**Caenorhabditis elegans E02H1.1, Probable dimethyladenosine transferase [Q09522]**

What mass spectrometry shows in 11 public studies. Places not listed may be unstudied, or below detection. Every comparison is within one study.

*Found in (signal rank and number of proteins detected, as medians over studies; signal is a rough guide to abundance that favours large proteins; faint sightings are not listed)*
gonad; #860 of 2500 (1 study)
young adult; #2500 of 5200 (2 studies, 1700 to 3200)
whole organism; #2700 of 5300 (1 study)
whole animal; #3000 of 6000 (1 study)
whole body; #3000 of 5200 (5 studies, 1900 to 3200)
L4 larva; #3200 of 6000 (1 study)

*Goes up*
whole adult Caenorhabditis elegans worms fed E. coli HT115; ncl-1 RNAi vs control RNAi at adult day 6: 1.5x (n=5)
whole adult Caenorhabditis elegans worms fed E. coli HT115; ncl-1 RNAi vs control RNAi at adult day 12: 2x (n=5)
whole adult wild-type Caenorhabditis elegans worms; 15 °C vs 20 °C, both vehicle control (HCl): 1.6x (n=4)

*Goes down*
whole adult Caenorhabditis elegans worms fed E. coli HT115; tif-1A RNAi vs control RNAi at adult day 12: 2.4x (n=5)
whole adult Caenorhabditis elegans worms fed E. coli HT115; adult day 12 vs adult day 2, both control RNAi: 3.6x (n=5)

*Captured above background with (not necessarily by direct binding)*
streptavidin bead pull-downs from gravid adult Caenorhabditis elegans lysate; unmodified C RNA bait vs beads only: 5.1x (n=3)

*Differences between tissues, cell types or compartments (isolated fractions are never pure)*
Caenorhabditis elegans; gonad vs intestine, single-worm tissue: quantified only in gonad, 1 worm (n=6)
Caenorhabditis elegans; gonad vs intestine, tissue pooled from five worms: 11x higher (n=4)